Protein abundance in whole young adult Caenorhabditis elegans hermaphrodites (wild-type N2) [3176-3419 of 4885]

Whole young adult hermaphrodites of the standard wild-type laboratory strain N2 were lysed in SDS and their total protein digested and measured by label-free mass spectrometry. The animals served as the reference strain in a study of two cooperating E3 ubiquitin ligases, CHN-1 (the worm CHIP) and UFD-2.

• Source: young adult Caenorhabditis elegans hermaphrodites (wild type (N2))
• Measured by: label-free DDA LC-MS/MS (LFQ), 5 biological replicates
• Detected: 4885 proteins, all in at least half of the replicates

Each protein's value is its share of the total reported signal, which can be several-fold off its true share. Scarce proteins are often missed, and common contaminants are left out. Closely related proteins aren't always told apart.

3176. Protein kinase domain-containing protein (gck-4): 14 ppm
3177. ZM domain-containing protein (CELE_F56C9.6): 14 ppm
3178. Amidohydro-rel domain-containing protein (CELE_T12A2.1): 14 ppm
3179. Protein IMPACT homolog (impt-1): 14 ppm
3180. Rab-GAP TBC domain-containing protein (tbc-14): 14 ppm
3181. Probable replication factor C subunit 5 (F44B9.8): 14 ppm
3182. Endoribonuclease endu-1 (endu-1): 14 ppm
3183. Suf domain-containing protein (suf-1): 14 ppm
3184. Replication factor C subunit 4 (rfc-4): 14 ppm
3185. PlsC domain-containing protein (acl-5): 14 ppm
3186. RPA_C domain-containing protein (rpa-2): 14 ppm
3187. Lipase_GDSL domain-containing protein (CELE_R07B7.8): 14 ppm
3188. SMN (Survival of Motor Neuron protein) Related (smr-1): 14 ppm
3189. Protein cbp-1 (cbp-1): 14 ppm
3190. Signal peptidase complex subunit 1 (spcs-1): 14 ppm
3191. PARP-type domain-containing protein (CELE_K07C5.3): 14 ppm
3192. Probable glycerol-3-phosphate acyltransferase, mitochondrial (acl-6): 14 ppm
3193. Rab GTPase-activating protein eat-17 (eat-17): 14 ppm
3194. DnaJ homolog subfamily B member 1 (dnj-1): 14 ppm
3195. Histone H1.X (hil-1): 14 ppm
3196. Probable mitochondrial import inner membrane translocase subunit tim-17B.1 (timm-17B.1): 14 ppm
3197. Col_cuticle_N domain-containing protein (col-139): 14 ppm
3198. Enhancer of rudimentary homolog 2 (erh-2): 14 ppm
3199. NAD-dependent protein deacetylase sir-2.1 (sir-2.1): 14 ppm
3200. B30.2/SPRY domain-containing protein (hrpu-1): 14 ppm
3201. Tudor domain-containing protein (rsd-6): 14 ppm
3202. Neuropeptide-like peptide 36 (C24A3.2): 14 ppm
3203. Guanine nucleotide-binding protein alpha-16 subunit (gpa-16): 14 ppm
3204. Probable dimethyladenosine transferase (E02H1.1): 14 ppm
3205. SAM-dependent MTase TRM10-type domain-containing protein (CELE_F25H8.1): 14 ppm
3206. alpha-1,2-Mannosidase (EC 3.2.1.-) (mans-3): 14 ppm
3207. RanBD1 domain-containing protein (CELE_Y75B8A.25): 14 ppm
3208. Col_cuticle_N domain-containing protein (col-106): 14 ppm
3209. DeHydrogenases, Short chain (dhs-18): 14 ppm
3210. Serine/threonine-protein kinase max-2 (max-2): 13 ppm
3211. HID-1 (High temperature-Induced Dauer formation) (hid-1): 13 ppm
3212. TPR_REGION domain-containing protein (ttc-7): 13 ppm
3213. Delta(5) fatty acid desaturase fat-4 (fat-4): 13 ppm
3214. Cytokinesis defective protein 7 (cyk-7): 13 ppm
3215. Putative protein C31H2.4 (C31H2.4): 13 ppm
3216. LysM domain-containing protein (lmd-3): 13 ppm
3217. DUF1176 domain-containing protein (CELE_K08C9.2): 13 ppm
3218. RNB domain-containing protein (CELE_W06E11.1): 13 ppm
3219. Alpha-(1,6)-fucosyltransferase (fut-8): 13 ppm
3220. Carboxyl ESTerase domain containing (cest-5.2): 13 ppm
3221. p-GlycoProtein related (pgp-6): 13 ppm
3222. Neprilysin-11 (nep-11): 13 ppm
3223. Epoxide hydrolase 1 (ceeh-1): 13 ppm
3224. ANK_REP_REGION domain-containing protein (mlt-3): 13 ppm
3225. Putative alpha-L-fucosidase (W03G11.3): 13 ppm
3226. Lariat debranching enzyme (dbr-1): 13 ppm
3227. GDP-fucose protein O-fucosyltransferase 1 (pfut-1): 13 ppm
3228. Tyrosine-protein phosphatase (CELE_T13H5.1): 13 ppm
3229. UDP-GlucuronosylTransferase (ugt-41): 13 ppm
3230. Chromodomain and Helicase Domain protein (chd-1): 13 ppm
3231. THO Complex (Transcription factor/nuclear export) subunit (thoc-7): 13 ppm
3232. LIM domain family (lim-8): 13 ppm
3233. PID domain-containing protein (dab-1): 13 ppm
3234. Ig-like domain-containing protein (zig-9): 13 ppm
3235. RRM domain-containing protein (rbm-42): 13 ppm
3236. Putative esterase F42H10.6 (F42H10.6): 13 ppm
3237. TransThyretin-Related family domain (ttr-30): 13 ppm
3238. DyNactin Complex component (dnc-4): 13 ppm
3239. EKC/KEOPS complex subunit TPRKB (CELE_W03F8.4): 13 ppm
3240. WD repeat-containing protein 74 (CELE_T06E6.1): 13 ppm
3241. Ubiquitin carboxyl-terminal hydrolase (CELE_F07A11.4): 13 ppm
3242. Oxysterol-binding protein (obr-2): 13 ppm
3243. Succinate dehydrogenase assembly factor 3 (CELE_F25H9.7): 13 ppm
3244. Transposase (CELE_Y11D7A.10): 13 ppm
3245. Sideroflexin-5 (sfxn-5): 13 ppm
3246. General transcription factor IIH subunit 4 (CELE_Y73F8A.24): 13 ppm
3247. ADP-Ribosylation Factor related (arf-6): 13 ppm
3248. Secreted protein (CELE_F20A1.1): 13 ppm
3249. Uncharacterized protein (CELE_ZK1025.2): 13 ppm
3250. GEX Interacting protein (gei-15): 13 ppm
3251. C-type lectin domain-containing protein (clec-67): 13 ppm
3252. Ribosomal RNA-processing protein 7 homolog (ZC434.4): 13 ppm
3253. A7DT41: 13 ppm
3254. Acyl-coenzyme A oxidase acox-1.4 (acox-1.4): 13 ppm
3255. Exonuclease mut-7 (mut-7): 13 ppm
3256. TGF-beta-activated kinase 1 and MAP3K7-binding protein 1 (tap-1): 13 ppm
3257. Beta-lactamase domain-containing protein (lact-4): 13 ppm
3258. Putative cytochrome P450 CYP13A2 (cyp-13A2): 13 ppm
3259. AcidPPc domain-containing protein (plpp-1.3): 13 ppm
3260. alpha-1,2-Mannosidase (EC 3.2.1.-) (CELE_ZC506.1): 13 ppm
3261. Neuroblastoma-amplified sequence (smgl-1): 13 ppm
3262. TransThyretin-Related family domain (CELE_F17E9.4): 13 ppm
3263. Abnormal cell migration protein 18-like fibronectin type I domain-containing protein (CELE_Y45F10D.6): 13 ppm
3264. TPR_REGION domain-containing protein (klc-1): 13 ppm
3265. Aa_trans domain-containing protein (slc-36.2): 13 ppm
3266. tRNA (guanine(26)-N(2))-dimethyltransferase (trm-1): 13 ppm
3267. Dimethylaniline monooxygenase (fmo-4): 13 ppm
3268. Transcription and mRNA export factor ENY2 (Enhancer of yellow 2 transcription factor homolog) (CELE_T01C3.2): 13 ppm
3269. Alpha-amylase (EC 3.2.1.1) (C50B6.7): 13 ppm
3270. AB hydrolase-1 domain-containing protein (abhd-11.2): 13 ppm
3271. Probable fumarate hydratase, mitochondrial (fum-1): 13 ppm
3272. EF-hand domain-containing protein (CELE_H10E21.4): 13 ppm
3273. Beta-Carotene 15,15'-MonoOxygenase (bcmo-2): 13 ppm
3274. Arrestin_C domain-containing protein (arrd-11): 13 ppm
3275. Xenotropic and polytropic retrovirus receptor 1 homolog (CELE_Y39A1A.22): 13 ppm
3276. GST C-terminal domain-containing protein (CELE_F55A11.6): 13 ppm
3277. Putative UDP-glucuronosyltransferase ugt-50 (ugt-50): 13 ppm
3278. TPR_REGION domain-containing protein (CELE_D2005.4): 13 ppm
3279. DNA polymerase (EC 2.7.7.7) (pola-1): 13 ppm
3280. LRRcap domain-containing protein (C06A8.6): 13 ppm
3281. Ribosomal_L16 domain-containing protein (mrpl-16): 13 ppm
3282. RNA Binding Motif protein homolog (rbm-22): 13 ppm
3283. UDP-GlucuronosylTransferase (ugt-64): 13 ppm
3284. Serine/threonine-protein kinase tousled-like 1 (tlk-1): 13 ppm
3285. Putative pyridoxal-phosphate dependent protein F13B12.4 (F13B12.4): 13 ppm
3286. AMPKBI domain-containing protein (aakb-1): 13 ppm
3287. Uncharacterized protein C56G2.3 (C56G2.3): 13 ppm
3288. Thioredoxin reductase-like selenoprotein T homolog selt-1.1 (selt-1.1): 13 ppm
3289. N-acetyltransferase domain-containing protein (CELE_F40F4.7): 13 ppm
3290. Serine/threonine-protein kinase SULU (kin-18): 13 ppm
3291. PINc domain-containing protein (smg-6): 13 ppm
3292. Calponin-homology (CH) domain-containing protein (aspm-1): 12 ppm
3293. EF-hand domain-containing protein (CELE_T10H9.8): 12 ppm
3294. BED-type domain-containing protein (znf-207): 12 ppm
3295. C-type lectin domain-containing protein (clec-83): 12 ppm
3296. Amino_oxidase domain-containing protein (amx-2): 12 ppm
3297. LUC7-related splicing factor homolog (luc-7L): 12 ppm
3298. Similar to Transporter Of divalent Cations (toc-1): 12 ppm
3299. Protein yippee-like (CELE_R08B4.3): 12 ppm
3300. Probable phosphorylase b kinase regulatory subunit alpha (C14B9.8): 12 ppm
3301. Enhancer of rudimentary homolog (erh-1): 12 ppm
3302. Protein kinase domain-containing protein (unc-82): 12 ppm
3303. SMG-3 (Suppressor with Morphological effect on Genitalia) (smg-3): 12 ppm
3304. Transmembrane protein 53 (C09B8.4): 12 ppm
3305. Uncharacterized protein (C10B5.3): 12 ppm
3306. Small ribosomal subunit protein mS23 (mrps-23): 12 ppm
3307. Xylosyltransferase sqv-6 (sqv-6): 12 ppm
3308. Uncharacterized protein C26F1.3 (C26F1.3): 12 ppm
3309. RRM domain-containing protein (C02B10.4): 12 ppm
3310. Activator of Hsp90 ATPase homolog 1-like protein (C18A11.1): 12 ppm
3311. Mitochondrial import inner membrane translocase subunit tim-22 (C47G2.3): 12 ppm
3312. Uncharacterized monothiol glutaredoxin F10D7.3 (F10D7.3): 12 ppm
3313. Sensitive to high expression protein 9, mitochondrial (C01H6.8): 12 ppm
3314. Calcium load-activated calcium channel homolog (F22B5.10): 12 ppm
3315. F-box domain-containing protein (fbxa-64): 12 ppm
3316. NFX1-type zinc finger-containing protein 1 homolog (znfx-1): 12 ppm
3317. Gln-synt_C domain-containing protein (gln-1): 12 ppm
3318. 3Beta_HSD domain-containing protein (CELE_F13D11.4): 12 ppm
3319. LZ_Tnp_IS66 domain-containing protein (CELE_F10C1.9): 12 ppm
3320. Uncharacterized protein F54F2.9 (F54F2.9): 12 ppm
3321. UPF0375 protein Y45F10C.4 (Y45F10C.4): 12 ppm
3322. Cullin-5 (cul-5): 12 ppm
3323. F-box domain-containing protein (CELE_F17C8.3): 12 ppm
3324. Golgin-84 (golg-5): 12 ppm
3325. O17244: 12 ppm
3326. Putative cytochrome P450 CYP13A5 (cyp-13A5): 12 ppm
3327. Mitochondrial Ribosomal Protein, Small (mrps-21): 12 ppm
3328. FHA domain-containing protein (C49A9.9): 12 ppm
3329. USP domain-containing protein (cyld-1): 12 ppm
3330. Mediator of RNA polymerase II transcription subunit 20 (mdt-20): 12 ppm
3331. Putative pyrroline-5-carboxylate reductase 4 (pycr-4): 12 ppm
3332. GTP-binding protein cgp-1 (cgp-1): 12 ppm
3333. RTP1_C1 domain-containing protein (ekl-6): 12 ppm
3334. USP domain-containing protein (usp-50): 12 ppm
3335. Zinc finger protein lin-13 (lin-13): 12 ppm
3336. Exosome complex component RRP4 homolog (exos-2): 12 ppm
3337. Aldedh domain-containing protein (alh-11): 12 ppm
3338. LYSozyme (lys-6): 12 ppm
3339. Probable pre-mRNA-splicing factor ATP-dependent RNA helicase mog-1 (mog-1): 12 ppm
3340. RRM domain-containing protein (hrpf-2): 12 ppm
3341. Amidohydro-rel domain-containing protein (cpin-1): 12 ppm
3342. Mitochondrial Rho GTPase 1 (miro-1): 12 ppm
3343. Transcription-associated protein 1 (trr-1): 12 ppm
3344. Ground-like domain-containing protein (grd-5): 12 ppm
3345. EF-hand domain-containing protein (CELE_T04F3.4): 12 ppm
3346. Translational repressor ifet-1 (ifet-1): 12 ppm
3347. O61802: 12 ppm
3348. ALG-1 INteracting protein (ain-2): 12 ppm
3349. Patatin-like phospholipase domain-containing protein ZK370.4 (ZK370.4): 12 ppm
3350. Lysine-specific histone demethylase 1 (spr-5): 12 ppm
3351. Trafficking protein particle complex subunit 8 (trpp-8): 12 ppm
3352. Uncharacterized protein F47D12.3 (F47D12.3): 12 ppm
3353. BAR domain-containing protein (CELE_F35A5.8): 12 ppm
3354. N-acetyltransferase domain-containing protein (CELE_ZK1098.11): 12 ppm
3355. Diphthine--ammonia ligase (EC 6.3.1.14) (CELE_E01A2.5): 12 ppm
3356. Ribonucleoside-diphosphate reductase small chain (rnr-2): 12 ppm
3357. Mitotic checkpoint serine/threonine-protein kinase bub-1 (bub-1): 12 ppm
3358. Uncharacterized protein ZK632.2 (ZK632.2): 12 ppm
3359. Minor capsid protein (CELE_F53F4.13): 12 ppm
3360. CUB_2 domain-containing protein (hpo-6): 12 ppm
3361. MSP domain-containing protein (msd-2): 12 ppm
3362. DX domain-containing protein (CELE_T10E9.4): 12 ppm
3363. DUF19 domain-containing protein (C36C5.5): 12 ppm
3364. RaBConnectin related (rbc-2): 12 ppm
3365. C-type LECtin (clec-218): 12 ppm
3366. Ras-associating domain-containing protein (lin-33): 12 ppm
3367. Aurora/Ipl1-related protein kinase 1 (Protein kinase domain-containing protein) (air-1): 12 ppm
3368. Ribokinase (RK) (EC 2.7.1.15) (CELE_F07A11.5): 12 ppm
3369. Mitochondrial fission process protein 1 (mtp-18): 12 ppm
3370. Rap-GAP domain-containing protein (hgap-1): 12 ppm
3371. Protein vem-1 (vem-1): 12 ppm
3372. ATPase N2B (C30F12.2): 12 ppm
3373. N-acetyltransferase domain-containing protein (CELE_Y38A10A.7): 12 ppm
3374. LIM zinc-binding domain-containing protein (CELE_ZK622.4): 12 ppm
3375. Lipase_GDSL domain-containing protein (CELE_F36A2.9): 12 ppm
3376. SHSP domain-containing protein (hsp-17): 12 ppm
3377. UDP-glucuronosyltransferase (EC 2.4.1.17) (ugt-15): 12 ppm
3378. Ground-like domain-containing protein (grl-7): 11 ppm
3379. WD_REPEATS_REGION domain-containing protein (swan-2): 11 ppm
3380. Col_cuticle_N domain-containing protein (col-130): 11 ppm
3381. GTPase Era, mitochondrial (eral-1): 11 ppm
3382. ANK_REP_REGION domain-containing protein (CELE_F45F2.10): 11 ppm
3383. Serpentine Receptor, class R (srr-4): 11 ppm
3384. Probable DNA-directed RNA polymerase III subunit RPC6 (W09C3.4): 11 ppm
3385. Enoyl-[acyl-carrier-protein] reductase, mitochondrial (Y48A6B.9): 11 ppm
3386. Suppressor of aph-1 (sao-1): 11 ppm
3387. Ubiquitin carboxyl-terminal hydrolase (EC 3.4.19.12) (usp-3): 11 ppm
3388. Mitogen-activated protein kinase kinase kinase nsy-1 (nsy-1): 11 ppm
3389. AP-3 complex subunit beta (apb-3): 11 ppm
3390. Mammalian ELKS/CAST/ERC/Rab6 interacting protein homolog (elks-1): 11 ppm
3391. AP complex subunit sigma (aps-2): 11 ppm
3392. Alpha-tubulin N-acetyltransferase 1 (mec-17): 11 ppm
3393. Dentin sialophosphoprotein-like (CELE_F56D5.6): 11 ppm
3394. ELRR (Extracellular Leucine-Rich Repeat) ONly (lron-9): 11 ppm
3395. PH domain-containing protein (obr-3): 11 ppm
3396. Tubulin-specific chaperone A (tbca-1): 11 ppm
3397. Dual specificity tyrosine-phosphorylation-regulated kinase mbk-1 (mbk-1): 11 ppm
3398. Cleft lip and palate transmembrane protein 1 homolog (C36B7.6): 11 ppm
3399. Intestinal acid PHOsphatase (pho-13): 11 ppm
3400. SLC (SoLute Carrier) homolog (slc-25a42): 11 ppm
3401. GM2 Activator Protein family member (C05E7.1): 11 ppm
3402. ZP domain-containing protein (CELE_F52E1.14): 11 ppm
3403. UPF0375 protein ule-4 (ule-4): 11 ppm
3404. DUF19 domain-containing protein (CELE_T13F3.6): 11 ppm
3405. RILP (Rab7-Interacting Lysosomal Protein) homolog (rilp-1): 11 ppm
3406. THO complex subunit 2 (CELE_T21B10.3): 11 ppm
3407. Uncharacterized protein T20B12.3 (T20B12.3): 11 ppm
3408. Allophagy receptor allo-1 (allo-1): 11 ppm
3409. RGS domain-containing protein (eat-16): 11 ppm
3410. Lipase (lipl-7): 11 ppm
3411. phospholipase A2 (C45B2.6): 11 ppm
3412. Guanine nucleotide-binding protein alpha-12 subunit (gpa-12): 11 ppm
3413. t-SNARE coiled-coil homology domain-containing protein (syx-18): 11 ppm
3414. Cytoplasmic FMR1-interacting protein homolog (gex-2): 11 ppm
3415. RING-type domain-containing protein (CELE_R74.8): 11 ppm
3416. HORMA domain-containing protein (Meiotic chromosome core protein) (him-3): 11 ppm
3417. Ectonucleotide pyrophosphatase/phosphodiesterase C27A7.1 (enpp-1): 11 ppm
3418. CaDHerin family (cdh-10): 11 ppm
3419. PI3K/PI4K domain-containing protein (CELE_ZC8.6): 11 ppm